== Cep63 (Centrosomal protein of 63 kDa), Mus musculus ==

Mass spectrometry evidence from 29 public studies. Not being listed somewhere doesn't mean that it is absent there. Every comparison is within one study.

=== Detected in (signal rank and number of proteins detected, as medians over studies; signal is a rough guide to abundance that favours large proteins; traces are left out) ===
femur | #1800 of 6200 (1 study)
forearm bone | #1800 of 6400 (1 study)
Th17 cells | #1800 of 6000 (1 study)
cytotoxic T cells | #1900 of 6800 (2 studies, 1600 to 2200)
cortical neurons | #2000 of 7000 (2 studies, 1100 to 2900)
pelvis | #2000 of 6100 (1 study)
IMG microglial cells | #2700 of 8100 (1 study)
calvaria | #2400 of 4600 (1 study)
NIH-3T3 cells | #2700 of 5700 (1 study)
activated CD4+ T cells | #2800 of 4600 (2 studies, 2700 to 2900)
lung | #4200 of 9400 (2 studies, 2200 to 6200)
bone marrow inflammatory monocytes | #3900 of 6700 (1 study)
embryonic stem cells | #4000 of 7000 (4 studies, 2200 to 5200)
round spermatids | #4100 of 7000 (1 study)
B cells | #4300 of 7500 (1 study)
CD8+ T cells | #4500 of 7900 (1 study)
lymph node T cells | #4700 of 7000 (1 study)
Th2 cells | #4800 of 7200 (2 studies)
microglia | #4800 of 7000 (1 study)
blood progenitor cells | #5500 of 8300 (1 study)

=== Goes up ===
activated vs naive [primary B cells from mouse lymph nodes]: 2.3-fold (n=3)
anti-CD40 (40 h) vs naive [B cells purified from lymph nodes of adult C57BL/6 mice]: 4.3-fold (n=3)
anti-CD40 + IL-4 (40 h) vs naive [B cells purified from lymph nodes of adult C57BL/6 mice]: 4.1-fold (n=3)
anti-IgM + anti-CD40 (40 h) vs naive [B cells purified from lymph nodes of adult C57BL/6 mice]: 4.1-fold (n=3)
anti-IgM + anti-CD40 + IL-4 (40 h) vs naive [B cells purified from lymph nodes of adult C57BL/6 mice]: 4-fold (n=3)
anti-IgM + IL-4 (40 h) vs naive [B cells purified from lymph nodes of adult C57BL/6 mice]: 4.7-fold (n=3)
round spermatids vs late diplotene spermatocytes [sorted male germ cells from mouse testis]: 3-fold (n=3)
zygotene vs leptotene spermatocytes [sorted male germ cells from mouse testis]: 1.5-fold (n=3)

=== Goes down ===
Myc knockout vs control [splenic follicular B cells from mice, sorted and activated in culture with anti-IgM and IL-4 for 24 h]: 1.7-fold (n=3)
poly(I:C) (10 µg/ml, 24 h) vs untrained [macrophages differentiated in culture from mouse Hoxb8 progenitors with M-CSF]: 2.3-fold (n=4)
24 h 2D culture of primary hepatocytes vs whole liver [primary hepatocytes isolated from liver of adult male C57BL/6NTac mice and 2D-cultured vs liver of adult male C57BL/6NTac mice]: quantified only in Liver (n=8)

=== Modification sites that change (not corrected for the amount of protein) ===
S304 phosphorylation (Q3UPP8): HBSS starvation (1 h) vs fed DMEM, in ULK1-re-expressing cells [ULK1/ULK2 double knockout mouse embryonic fibroblasts]: 1.5-fold lower (n=5)